**Acyl-CoA-binding protein1 (ZEAMMB73_Zm00001d024518), Zea mays [A0A1D6IZQ8]**

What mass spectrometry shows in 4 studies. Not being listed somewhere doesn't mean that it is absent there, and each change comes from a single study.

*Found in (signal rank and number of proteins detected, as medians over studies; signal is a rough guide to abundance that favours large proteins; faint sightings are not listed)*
* leaf (Zea mays with Bipolaris maydis): no. 160 of 680 (1 study)
* root: no. 550 of 960 (1 study)

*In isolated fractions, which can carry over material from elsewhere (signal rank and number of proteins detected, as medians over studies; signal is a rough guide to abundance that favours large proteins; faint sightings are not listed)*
* root apoplast, apoplastic fluid: no. 48 of 1200 (1 study)
* leaf, depleted of abundant proteins: no. 87 of 2100 (1 study)